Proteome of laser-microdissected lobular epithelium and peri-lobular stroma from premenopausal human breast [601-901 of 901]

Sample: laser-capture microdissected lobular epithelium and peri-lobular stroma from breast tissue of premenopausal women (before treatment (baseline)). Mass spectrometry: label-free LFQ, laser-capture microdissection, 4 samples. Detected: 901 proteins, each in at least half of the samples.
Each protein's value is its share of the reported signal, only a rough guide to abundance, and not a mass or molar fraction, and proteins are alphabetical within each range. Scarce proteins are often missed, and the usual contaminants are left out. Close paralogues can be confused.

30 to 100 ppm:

- AARS1
- ACAA2
- ACAT1
- ACTR2
- AHCYL1/AHCYL2
- AKR1B1
- AKR7A2/AKR7L
- ALDH1A1
- ALDH2
- ALDH6A1
- AP2A1/AP2A2
- APOD
- ARCN1
- ARF4
- ATIC
- ATP2A2
- ATP5ME
- ATP5PD
- C1QB
- C1QC
- CCAR2
- CD59
- CD81
- CDC42
- CDH1
- CHCHD2/CHCHD2P9
- CMA1
- COPB1
- COPB2
- COPG1
- CORO1C
- COX5B
- COX6B1
- CP
- CRIP2
- CSTB
- CTBP1
- CYB5R1
- CYCS
- DCPS
- DCTN2
- DDB1
- DDRGK1
- DDX1
- DDX5
- DEFA3/DEFA1
- DLD
- DMD
- DNM2/DNM1
- DNPEP
- DPYSL3
- DYNLRB1/DYNLRB2
- ECHS1
- EIF2S1
- EIF3A
- EIF3CL/EIF3C
- EIF3D
- EIF3L
- EIF5
- EMD
- ESD
- FBLN1
- FBLN7
- FH
- FKBP3
- FLOT1
- GART
- GLIPR2
- GNA11
- GNB1
- GOT1
- GPX3
- GTF2I
- HDLBP
- HNRNPUL2
- HSPA4
- IARS1
- IGHA2
- IGHG3
- IMPDH2
- IQGAP2
- IVD
- KARS1
- KHDRBS1
- KNG1
- LAMA4
- LRP1
- LRPPRC
- LTA4H
- LXN
- LYZ
- MAPK1
- MAT2B
- MOGS
- MYO1B
- NDUFS2
- NDUFV1
- NIBAN2
- NSFL1C
- NUDT21
- OTUB1
- PALLD
- PCOLCE
- PDCD5
- PDCD6
- PDHA1
- PDHB
- PDLIM4
- PDLIM5
- PFKM
- PGLS
- PGRMC2
- PKP1
- PLG
- PLS3
- PPME1
- PPP1R12A
- PREP
- PSMA2
- PSMB3
- PSMB4
- PSMB5
- PSMC3
- PSMC4
- PSMD2
- PSME2
- PURA
- QDPR
- RAB5B
- RAB6A/RAB6B
- RARS1
- RBM14
- RBM39
- RCC2
- RCN1
- RPL19
- RPL26L1/RPL26
- RPL28
- RTCB
- S100A11
- S100A9
- SAR1A/SAR1B
- SDHA
- SDHB
- SERPINB6
- SFRP1
- SLC25A24
- SNRNP200
- SNTB2
- SNU13
- SNX1
- SNX3
- SOD3
- SPCS2
- SRM
- SRRM2
- SRSF10/SRSF12
- SRSF6
- SSRP1
- STMN1/STMN2
- STOM
- TACSTD2
- TARDBP
- THRAP3
- TKFC
- TMED9
- TMT1A
- TNPO1/TNPO2
- TNS1
- TTR
- TXNDC17
- UBE2I
- UBTF
- UGP2
- VDAC3
- VPS26A
- VTN
- VWA1
- WASF2

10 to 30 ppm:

- A1BG
- ACADM
- ACLY
- ACOT1/ACOT2
- ADH1B/ADH1A
- ALOX15B
- ANP32A/ANP32CP
- ARG1
- ARHGDIB
- ASAH1
- ASPH
- ATP5F1D
- ATP5MG
- ATP6V1A
- BLVRA
- C4BPA
- CALU
- CAVIN3
- CNN2
- CRKL
- CRYZ
- CYP1B1
- DCX
- DDX6
- DST
- DYNLL2/DYNLL1
- EDF1
- EIF1AX/EIF1AY
- EIF4G1
- F9
- FAM120A
- FBLN5
- FLOT2
- GALK1
- GC
- GNAS
- GPX1
- HNRNPAB
- IDH3A
- IGHV3-30-5/IGHV3-30/IGHV3-23
- IGKV2-24/IGKV2D-24
- KANK2
- LAMA1
- LAMA2
- LAMC3
- LARS1
- LGALS3BP
- MAGOH/MAGOHB
- MAGT1
- MCCC2
- MCM3
- MCM7
- MECP2
- MFGE8
- MGST3
- MRC2
- MYG1
- NAGK
- NCALD/HPCA/HPCAL1
- NDUFV2
- NIPSNAP3A
- OAT
- OGDH/OGDHL
- PAFAH1B3
- PDCD10
- PRPS1/PRPS1L1/PRPS2
- PSMC1
- PSMC2
- PSMC6
- PSMD1
- PSMD13
- PSMD14
- PTGFRN
- PTGR1
- PTK7
- PXDN
- RAB1B/RAB1A/RAB1C
- RAD23A
- RBBP4/RBBP7
- RPS27L/RPS27
- RSU1
- RTRAF
- SAMHD1
- SCARB2
- SEPTIN10
- SEPTIN8
- SF3B1
- SF3B2
- SFXN3
- SLC25A12
- SNX6
- SRPX
- SRSF5
- SSB
- STARD10
- STT3B
- SUCLG1
- SUCLG2
- SUPT16H
- THUMPD1
- TNN
- TRA2A
- TYMP
- UGGT1
- VAPA
- VPS4B/VPS4A/FIGNL1

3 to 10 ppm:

- AGT
- ARL1
- CDK5RAP3
- EML2
- EPPK1
- ERGIC1
- F2
- NAPRT
- PACSIN2
- PDLIM3
- PNP
- PPM1F
- PSMB8
- PSMC5/AFG2A
- TLN2
- WARS1